# efp (Elongation factor P) in Bacteroides thetaiotaomicron

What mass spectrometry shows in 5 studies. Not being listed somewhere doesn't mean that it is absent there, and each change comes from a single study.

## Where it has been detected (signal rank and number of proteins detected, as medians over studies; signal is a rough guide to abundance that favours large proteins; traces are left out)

- cultured cells (Bacteroides thetaiotaomicron with Agathobacter rectalis): #88 of 2000 (1 study)
- cultured cells: #140 of 1900 (4 studies, 70 to 350)

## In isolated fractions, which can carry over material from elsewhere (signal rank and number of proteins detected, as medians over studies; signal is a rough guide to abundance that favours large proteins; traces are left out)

- cultured cells, membranes: #760 of 3200 (1 study)

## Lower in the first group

- Bacteroides thetaiotaomicron VPI-5482 cultures in minimal medium | egg-white protein vs glucose as sole carbon source | 1.6x (n=3)
- Bacteroides thetaiotaomicron VPI-5482 cultures in minimal medium | egg-white protein vs yeast protein as sole carbon source | 1.5x (n=4)